Protein composition of an anaerobic propane-oxidizing, nitrate-reducing bioreactor enrichment from wastewater biomass (rows 1–313 of 1878)

A laboratory bioreactor seeded with wastewater treatment biomass was fed propane as the sole electron donor and nitrate as the electron acceptor for more than 1000 days. It came to be dominated by a bacterium from a novel order within the class Symbiobacteriia, named 'Candidatus Alkanivorans nitratireducens', which is proposed to activate propane by adding it to fumarate and to reduce nitrate to nitrite and then to ammonium. Biomass was sampled while nitrate was still present and after nitrate was depleted, when accumulated nitrite was converted to dinitrogen gas and ammonium, and the two stages are combined here. Proteins were identified by searching against genomes assembled from the community itself, so each entry is a gene from one genome bin or from an unbinned contig, annotated by homology.

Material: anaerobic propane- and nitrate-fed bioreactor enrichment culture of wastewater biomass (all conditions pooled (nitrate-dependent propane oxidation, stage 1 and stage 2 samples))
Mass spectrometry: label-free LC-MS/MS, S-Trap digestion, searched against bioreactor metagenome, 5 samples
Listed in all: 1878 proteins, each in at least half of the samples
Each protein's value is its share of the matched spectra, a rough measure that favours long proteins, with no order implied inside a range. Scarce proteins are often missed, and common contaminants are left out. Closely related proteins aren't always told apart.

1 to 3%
concoct_bins.tsv.053_02524 (hypothetical protein); vamb_bins.tsv.271_sub_00927 (Heme-binding protein A).

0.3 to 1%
concoct_bins.tsv.026_00054 (Benzylsuccinate synthase alpha subunit); concoct_bins.tsv.026_00555 (Thermophilic serine proteinase); concoct_bins.tsv.026_00571 (hypothetical protein); concoct_bins.tsv.026_00607 (Carbon monoxide dehydrogenase 1); concoct_bins.tsv.026_00812 (Periplasmic nitrate reductase); concoct_bins.tsv.026_01052 (hypothetical protein); concoct_bins.tsv.026_01575 (60 kDa chaperonin); concoct_bins.tsv.026_01713 (Citrate (Re)-synthase); concoct_bins.tsv.030_sub_03849 (hypothetical protein); concoct_bins.tsv.053_00697 (Periplasmic dipeptide transport protein); concoct_bins.tsv.053_02578 (Membrane lipoprotein TmpC); concoct_bins.tsv.101_00185 (Putative amino-acid ABC transporter-binding protein YhdW); concoct_bins.tsv.101_01099 (hypothetical protein); concoct_bins.tsv.101_01211 (hypothetical protein); concoct_bins.tsv.101_01374 (hypothetical protein); concoct_bins.tsv.101_01502 (hypothetical protein); concoct_bins.tsv.101_02620 (Nitrous-oxide reductase); concoct_bins.tsv.101_04104 (hypothetical protein); maxbin_bins.tsv.042_sub_00951 (Leucine-, isoleucine-, valine-, threonine-, and alanine-binding protein); maxbin_bins.tsv.042_sub_01223 (Probable ABC transporter phosphonate/phosphite binding protein PhnD2).
maxbin_bins.tsv.042_sub_02346 (hypothetical protein); maxbin_bins.tsv.042_sub_02349 (hypothetical protein); metabat_bins_sspec.tsv.107_02978 (Heme-binding protein A); metabat_bins_sspec.tsv.107_03244 (Putative amino-acid ABC transporter-binding protein YhdW); metabat_bins_sspec.tsv.107_03614 (hypothetical protein); rosella_bins.tsv.029_00242 (Nitrous-oxide reductase); rosella_bins.tsv.057_sub_00554 (Outer membrane porin protein 32); unbin_183257 (Putative amino-acid ABC transporter-binding protein YhdW); vamb_bins.tsv.100_01094 (hypothetical protein); vamb_bins.tsv.100_02481 (hypothetical protein); vamb_bins.tsv.100_02482 (hypothetical protein); vamb_bins.tsv.271_sub_00018 (hypothetical protein); vamb_bins.tsv.271_sub_01008 (Putative amino-acid ABC transporter-binding protein YhdW); vamb_bins.tsv.271_sub_01510 (hypothetical protein); vamb_bins.tsv.271_sub_02072 (Nitrous-oxide reductase); vamb_bins.tsv.271_sub_03536 (hypothetical protein); vamb_bins.tsv.271_sub_03555 (hypothetical protein).

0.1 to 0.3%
concoct_bins.tsv.003_00918 (Probable sugar-binding periplasmic protein); concoct_bins.tsv.003_01502 (Periplasmic oligopeptide-binding protein); concoct_bins.tsv.003_01524 (Oligopeptide-binding protein AppA); concoct_bins.tsv.003_02319 (hypothetical protein); concoct_bins.tsv.003_02397 (Putative amino-acid ABC transporter-binding protein YhdW); concoct_bins.tsv.003_02419 (Periplasmic dipeptide transport protein); concoct_bins.tsv.005_02878 (Type 3 secretion system secretin); concoct_bins.tsv.005_03173 (hypothetical protein); concoct_bins.tsv.005_08659 (hypothetical protein); concoct_bins.tsv.005_08661 (hypothetical protein); concoct_bins.tsv.007_01250 (Periplasmic dipeptide transport protein); concoct_bins.tsv.007_03078 (Nitrous-oxide reductase); concoct_bins.tsv.026_00005 (30S ribosomal protein S2); concoct_bins.tsv.026_00050 (4-hydroxyphenylacetate decarboxylase activating enzyme); concoct_bins.tsv.026_00128 (Adenylylsulfate reductase subunit alpha); concoct_bins.tsv.026_00138 (hypothetical protein); concoct_bins.tsv.026_00355 (UPF0365 protein SA1402); concoct_bins.tsv.026_00421 (hypothetical protein); concoct_bins.tsv.026_00459 (Isoleucine--tRNA ligase); concoct_bins.tsv.026_00485 (Pyruvate carboxylase); concoct_bins.tsv.026_00548 (NADH-quinone oxidoreductase subunit F); concoct_bins.tsv.026_00557 (Glutamine synthetase); concoct_bins.tsv.026_00604 (Ketol-acid reductoisomerase (NAD(+))); concoct_bins.tsv.026_00644 (NADH-dependent phenylglyoxylate dehydrogenase subunit epsilon).
concoct_bins.tsv.026_00695 (Elongation factor Tu); concoct_bins.tsv.026_00697 (30S ribosomal protein S7); concoct_bins.tsv.026_00704 (DNA-directed RNA polymerase subunit beta'); concoct_bins.tsv.026_00705 (DNA-directed RNA polymerase subunit beta); concoct_bins.tsv.026_00706 (50S ribosomal protein L7/L12); concoct_bins.tsv.026_00742 (Negative regulator of genetic competence ClpC/MecB); concoct_bins.tsv.026_00810 (hypothetical protein); concoct_bins.tsv.026_00976 (UPF0145 protein BCE33L0904); concoct_bins.tsv.026_01007 (Adenylosuccinate synthetase); concoct_bins.tsv.026_01161 (ATP synthase subunit c); concoct_bins.tsv.026_01164 (ATP synthase subunit alpha); concoct_bins.tsv.026_01166 (ATP synthase subunit beta); concoct_bins.tsv.026_01189 (Flagellin B); concoct_bins.tsv.026_01245 (Uncharacterized oxidoreductase Rv1144); concoct_bins.tsv.026_01247 (Long-chain-fatty-acid--CoA ligase FadD13); concoct_bins.tsv.026_01248 (2-methylcitrate dehydratase 2); concoct_bins.tsv.026_01249 (Methylmalonyl-CoA mutase); concoct_bins.tsv.026_01254 (Propionyl-CoA carboxylase beta chain); concoct_bins.tsv.026_01257 (hypothetical protein); concoct_bins.tsv.026_01302 (hypothetical protein); concoct_bins.tsv.026_01309 (hypothetical protein); concoct_bins.tsv.026_01510 (Glyceraldehyde-3-phosphate dehydrogenase 1); concoct_bins.tsv.026_01714 (Isocitrate dehydrogenase); concoct_bins.tsv.026_01715 (Malate dehydrogenase).
concoct_bins.tsv.026_01855 (hypothetical protein); concoct_bins.tsv.026_02010 (Nitrous-oxide reductase); concoct_bins.tsv.026_02017 (Imidazolonepropionase); concoct_bins.tsv.026_02037 (Methylmalonyl-CoA mutase); concoct_bins.tsv.026_02080 (K(+)-stimulated pyrophosphate-energized proton pump); concoct_bins.tsv.026_02409 (hypothetical protein); concoct_bins.tsv.044_sub_01665 (hypothetical protein); concoct_bins.tsv.053_02599 (Multiple sugar-binding protein); concoct_bins.tsv.054_00103 (Vitamin B12 transporter BtuB); concoct_bins.tsv.054_00257 (Vitamin B12 transporter BtuB); concoct_bins.tsv.054_00258 (Vitamin B12 transporter BtuB); concoct_bins.tsv.101_00193 (hypothetical protein); concoct_bins.tsv.101_00511 (hypothetical protein); concoct_bins.tsv.101_00531 (Periplasmic oligopeptide-binding protein); concoct_bins.tsv.101_00608 (Glyceraldehyde-3-phosphate dehydrogenase); concoct_bins.tsv.101_00732 (hypothetical protein); concoct_bins.tsv.101_01023 (hypothetical protein); concoct_bins.tsv.101_01027 (hypothetical protein); concoct_bins.tsv.101_01119 (hypothetical protein); concoct_bins.tsv.101_01161 (hypothetical protein); concoct_bins.tsv.101_01171 (Maltose/maltodextrin-binding periplasmic protein); concoct_bins.tsv.101_01186 (Glycerol kinase); concoct_bins.tsv.101_01290 (hypothetical protein); concoct_bins.tsv.101_01294 (L-cystine-binding protein FliY).
concoct_bins.tsv.101_01311 (60 kDa chaperonin); concoct_bins.tsv.101_01705 (hypothetical protein); concoct_bins.tsv.101_01787 (hypothetical protein); concoct_bins.tsv.101_01802 (hypothetical protein); concoct_bins.tsv.101_01804 (hypothetical protein); concoct_bins.tsv.101_02064 (hypothetical protein); concoct_bins.tsv.101_02532 (hypothetical protein); concoct_bins.tsv.101_02934 (Respiratory nitrate reductase 1 alpha chain); concoct_bins.tsv.101_03630 (Pyruvate, phosphate dikinase); concoct_bins.tsv.101_03655 (ATP synthase subunit beta); concoct_bins.tsv.101_03658 (ATP synthase subunit alpha); concoct_bins.tsv.101_03868 (hypothetical protein); concoct_bins.tsv.139_sub_00506 (TonB-dependent receptor P26); concoct_bins.tsv.139_sub_01520 (Carbon monoxide dehydrogenase large chain); concoct_bins.tsv.139_sub_01521 (Carbon monoxide dehydrogenase medium chain); concoct_bins.tsv.139_sub_01716 (Nitrous-oxide reductase); concoct_bins.tsv.139_sub_01775 (Type 3 secretion system secretin); concoct_bins.tsv.139_sub_01776 (hypothetical protein); concoct_bins.tsv.139_sub_03344 (TonB-dependent receptor P3); concoct_bins.tsv.146_00027 (Nitrous-oxide reductase); concoct_bins.tsv.146_00787 (Periplasmic dipeptide transport protein); concoct_bins.tsv.146_02413 (Putative amino-acid ABC transporter-binding protein YhdW); concoct_bins.tsv.146_02668 (hypothetical protein); concoct_bins.tsv.146_03662 (hypothetical protein).
maxbin_bins.tsv.017_03030 (hypothetical protein); maxbin_bins.tsv.017_03119 (hypothetical protein); maxbin_bins.tsv.041_01267 (hypothetical protein); maxbin_bins.tsv.042_sub_00679 (Membrane lipoprotein TmpC); maxbin_bins.tsv.042_sub_01780 (hypothetical protein); maxbin_bins.tsv.042_sub_01910 (Leucine-, isoleucine-, valine-, threonine-, and alanine-binding protein); maxbin_bins.tsv.042_sub_02361 (Spore coat protein A); maxbin_bins.tsv.042_sub_03337 (hypothetical protein); maxbin_bins.tsv.086_sub_01994 (hypothetical protein); metabat_bins_2.tsv.115_02926 (Oligopeptide-binding protein OppA); metabat_bins_sens.tsv.055_02169 (hypothetical protein); metabat_bins_sens.tsv.055_03994 (hypothetical protein); metabat_bins_sens.tsv.083_sub_03792 (hypothetical protein); metabat_bins_sens.tsv.083_sub_05840 (Outer membrane porin protein 32); metabat_bins_sens.tsv.116_sub_02894 (Periplasmic oligopeptide-binding protein); metabat_bins_sspec.tsv.107_01313 (Probable ABC transporter-binding protein DR_1571); metabat_bins_sspec.tsv.107_01341 (hypothetical protein); metabat_bins_sspec.tsv.107_01451 (Membrane lipoprotein TmpC); metabat_bins_sspec.tsv.107_01946 (Probable D,D-dipeptide-binding periplasmic protein DdpA); metabat_bins_sspec.tsv.107_02004 (Heme-binding protein A); metabat_bins_sspec.tsv.107_02038 (Nitrous-oxide reductase); metabat_bins_sspec.tsv.107_02062 (Glutathione-binding protein GsiB); metabat_bins_sspec.tsv.107_02781 (hypothetical protein); metabat_bins_sspec.tsv.107_02883 (Glutathione-binding protein GsiB).
metabat_bins_sspec.tsv.107_03647 (Spermidine/putrescine-binding periplasmic protein); metabat_bins_sspec.tsv.107_03755 (Heme-binding protein A); rosella_bins.tsv.029_00435 (Putative amino-acid ABC transporter-binding protein YhdW); rosella_bins.tsv.029_00738 (Leucine-, isoleucine-, valine-, threonine-, and alanine-binding protein); rosella_bins.tsv.057_sub_02076 (60 kDa chaperonin); rosella_bins.tsv.057_sub_03522 (Carbon monoxide dehydrogenase large chain); unbin_05406 (hypothetical protein); unbin_106822 (Outer membrane porin protein 32); unbin_127183 (hypothetical protein); unbin_165944 (hypothetical protein); unbin_169759 (Vitamin B12 transporter BtuB); unbin_219815 (Putative amino-acid ABC transporter-binding protein YhdW); unbin_251421 (Nitrous-oxide reductase); unbin_262854 (hypothetical protein); unbin_265576 (Membrane lipoprotein TmpC); unbin_266827 (hypothetical protein); unbin_276775 (hypothetical protein); unbin_402904 (hypothetical protein); unbin_449129 (Leucine-, isoleucine-, valine-, threonine-, and alanine-binding protein); unbin_449730 (hypothetical protein); unbin_452545 (hypothetical protein); unbin_45394 (hypothetical protein); unbin_472954 (hypothetical protein); unbin_85938 (Oligopeptide-binding protein OppA).
vamb_bins.tsv.100_00581 (hypothetical protein); vamb_bins.tsv.100_00593 (TonB-dependent receptor SusC); vamb_bins.tsv.100_01069 (hypothetical protein); vamb_bins.tsv.100_01443 (Nitrous-oxide reductase); vamb_bins.tsv.210_00470 (hypothetical protein); vamb_bins.tsv.271_sub_00226 (hypothetical protein); vamb_bins.tsv.271_sub_00621 (Glycerol kinase); vamb_bins.tsv.271_sub_00623 (PEP-dependent dihydroxyacetone kinase, dihydroxyacetone-binding subunit DhaK); vamb_bins.tsv.271_sub_00975 (hypothetical protein); vamb_bins.tsv.271_sub_00989 (Endonuclease YhcR); vamb_bins.tsv.271_sub_01228 (hypothetical protein); vamb_bins.tsv.271_sub_01418 (hypothetical protein); vamb_bins.tsv.271_sub_01425 (60 kDa chaperonin); vamb_bins.tsv.271_sub_01511 (hypothetical protein); vamb_bins.tsv.271_sub_01712 (hypothetical protein); vamb_bins.tsv.271_sub_01857 (hypothetical protein); vamb_bins.tsv.271_sub_02074 (hypothetical protein); vamb_bins.tsv.271_sub_02212 (hypothetical protein); vamb_bins.tsv.271_sub_02219 (hypothetical protein); vamb_bins.tsv.271_sub_02332 (hypothetical protein); vamb_bins.tsv.271_sub_02665 (Elongation factor Tu); vamb_bins.tsv.271_sub_02769 (hypothetical protein); vamb_bins.tsv.271_sub_03003 (hypothetical protein); vamb_bins.tsv.271_sub_03105 (hypothetical protein).
vamb_bins.tsv.271_sub_03107 (hypothetical protein); vamb_bins.tsv.271_sub_03194 (hypothetical protein); vamb_bins.tsv.271_sub_03326 (hypothetical protein); vamb_bins.tsv.271_sub_03534 (hypothetical protein); vamb_bins.tsv.271_sub_03535 (Tol-Pal system protein TolB).

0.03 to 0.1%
concoct_bins.tsv.007_00361 (Periplasmic murein peptide-binding protein); concoct_bins.tsv.026_00038 (GTP-sensing transcriptional pleiotropic repressor CodY); concoct_bins.tsv.026_00207 (Acetyl-coenzyme A synthetase); concoct_bins.tsv.026_00229 (DNA-binding protein HU); concoct_bins.tsv.026_00233 (Nitrogen regulatory protein P-II); concoct_bins.tsv.026_00445 (Trigger factor); concoct_bins.tsv.026_00519 (Superoxide dismutase); concoct_bins.tsv.026_00550 (NADH-quinone oxidoreductase subunit 4); concoct_bins.tsv.026_00600 (3-isopropylmalate dehydrogenase); concoct_bins.tsv.026_00610 (Argininosuccinate lyase); concoct_bins.tsv.026_00678 (50S ribosomal protein L6); concoct_bins.tsv.026_00707 (50S ribosomal protein L10); concoct_bins.tsv.026_00985 (Beta sliding clamp); concoct_bins.tsv.026_01034 (Pyruvoyl-dependent arginine decarboxylase); concoct_bins.tsv.026_01080 (hypothetical protein).
concoct_bins.tsv.026_01144 (hypothetical protein); concoct_bins.tsv.026_01163 (ATP synthase subunit delta); concoct_bins.tsv.026_01179 (S-adenosylmethionine synthase); concoct_bins.tsv.026_01250 (Methylmalonyl-CoA mutase); concoct_bins.tsv.026_01450 (Cell shape-determining protein MreB); concoct_bins.tsv.026_01593 (Pyruvate, phosphate dikinase); concoct_bins.tsv.026_01597 (hypothetical protein); concoct_bins.tsv.026_01691 (hypothetical protein); concoct_bins.tsv.026_01930 (hypothetical protein); concoct_bins.tsv.026_02013 (Succinate--CoA ligase); concoct_bins.tsv.026_02014 (Succinate--CoA ligase); concoct_bins.tsv.026_02040 (Acyl-CoA dehydrogenase); concoct_bins.tsv.026_02291 (4-hydroxy-3-methylbut-2-enyl diphosphate reductase); concoct_bins.tsv.026_02410 (NAD(P)H-quinone oxidoreductase subunit I, chloroplastic); concoct_bins.tsv.026_02443 (DEAD-box ATP-dependent RNA helicase CshA).
concoct_bins.tsv.030_sub_02653 (hypothetical protein); concoct_bins.tsv.053_00670 (60 kDa chaperonin); concoct_bins.tsv.054_02381 (hypothetical protein); concoct_bins.tsv.101_00237 (Elongation factor Tu); concoct_bins.tsv.101_00490 (hypothetical protein); concoct_bins.tsv.101_00716 (hypothetical protein); concoct_bins.tsv.101_00764 (Aminopeptidase 2); concoct_bins.tsv.101_01210 (NAD-specific glutamate dehydrogenase); concoct_bins.tsv.101_01473 (Phosphoenolpyruvate carboxykinase); concoct_bins.tsv.101_01766 (hypothetical protein); concoct_bins.tsv.101_02328 (Elongation factor G); concoct_bins.tsv.101_02929 (hypothetical protein); concoct_bins.tsv.101_02961 (hypothetical protein); concoct_bins.tsv.101_03416 (Polyribonucleotide nucleotidyltransferase); concoct_bins.tsv.101_03733 (Acyl carrier protein).
concoct_bins.tsv.101_03828 (hypothetical protein); concoct_bins.tsv.101_03859 (hypothetical protein); concoct_bins.tsv.101_03966 (Multiple sugar-binding periplasmic protein SbpA); concoct_bins.tsv.101_04016 (hypothetical protein); concoct_bins.tsv.101_04258 (hypothetical protein); concoct_bins.tsv.101_04294 (hypothetical protein); concoct_bins.tsv.106_02990 (Periplasmic murein peptide-binding protein); concoct_bins.tsv.139_sub_00863 (TonB-dependent receptor P3); concoct_bins.tsv.139_sub_01915 (TonB-dependent receptor P26); concoct_bins.tsv.139_sub_01961 (TonB-dependent receptor P3); concoct_bins.tsv.139_sub_02142 (TonB-dependent receptor P3); concoct_bins.tsv.139_sub_02192 (Peptidoglycan-associated lipoprotein); concoct_bins.tsv.139_sub_02728 (60 kDa chaperonin); maxbin_bins.tsv.015_sub_00637 (hypothetical protein); maxbin_bins.tsv.031_02050 (hypothetical protein).
maxbin_bins.tsv.031_02831 (Carbon monoxide dehydrogenase large chain); maxbin_bins.tsv.038_00392 (hypothetical protein); maxbin_bins.tsv.038_00437 (hypothetical protein); maxbin_bins.tsv.038_00925 (hypothetical protein); maxbin_bins.tsv.042_sub_00509 (hypothetical protein); metabat_bins_2.tsv.044_05303 (hypothetical protein); metabat_bins_sens.tsv.055_00588 (hypothetical protein); metabat_bins_sens.tsv.055_03342 (hypothetical protein); metabat_bins_sens.tsv.074_00425 (hypothetical protein); metabat_bins_sens.tsv.083_sub_04849 (Outer membrane porin protein 32); metabat_bins_sspec.tsv.107_03228 (Probable ABC transporter-binding protein DR_1438); rosella_bins.tsv.029_01430 (hypothetical protein); rosella_bins.tsv.029_02783 (Alpha-2-macroglobulin); rosella_bins.tsv.029_02927 (hypothetical protein); rosella_bins.tsv.057_sub_02419 (hypothetical protein).
rosella_bins.tsv.057_sub_02847 (Elongation factor Tu); unbin_113053 (Leucine-, isoleucine-, valine-, threonine-, and alanine-binding protein); unbin_13891 (hypothetical protein); unbin_142702 (Chondramide synthase cmdD); unbin_166384 (Sulfide dehydrogenase [flavocytochrome c] flavoprotein chain); unbin_169761 (Vitamin B12 transporter BtuB); unbin_169762 (Vitamin B12 transporter BtuB); unbin_190175 (hypothetical protein); unbin_372119 (Membrane lipoprotein TmpC); unbin_377850 (hypothetical protein); unbin_410432 (hypothetical protein); unbin_452195 (hypothetical protein); unbin_85251 (Glutathione-binding protein GsiB); vamb_bins.tsv.100_00594 (hypothetical protein); vamb_bins.tsv.100_00968 (hypothetical protein).
vamb_bins.tsv.100_01093 (hypothetical protein); vamb_bins.tsv.210_00704 (hypothetical protein); vamb_bins.tsv.210_01885 (hypothetical protein); vamb_bins.tsv.271_sub_00924 (Heme-binding protein A); vamb_bins.tsv.271_sub_01245 (hypothetical protein); vamb_bins.tsv.271_sub_01622 (Probable ABC transporter phosphonate/phosphite binding protein PhnD2); vamb_bins.tsv.271_sub_01856 (hypothetical protein); vamb_bins.tsv.271_sub_02060 (Phosphoenolpyruvate carboxykinase (ATP)); vamb_bins.tsv.271_sub_03252 (hypothetical protein); vamb_bins.tsv.271_sub_03278 (L-cystine-binding protein FliY); vamb_bins.tsv.271_sub_03336 (Pre-pro-metalloprotease PrtV).

Several nitrous-oxide reductases from different genome bins, a periplasmic nitrate reductase and a benzylsuccinate synthase alpha subunit, a homologue of the fumarate-adding enzymes that activate hydrocarbons, all rank high, fitting a community that couples alkane oxidation to nitrogen-oxide reduction. Periplasmic substrate-binding proteins of amino acid and peptide ABC transporters are also prominent. Many abundant entries are annotated only as hypothetical proteins, and names such as 'benzylsuccinate synthase' reflect homology rather than a demonstrated substrate. Values are each protein's share of all identified spectra, so they are relative proportions, not absolute amounts.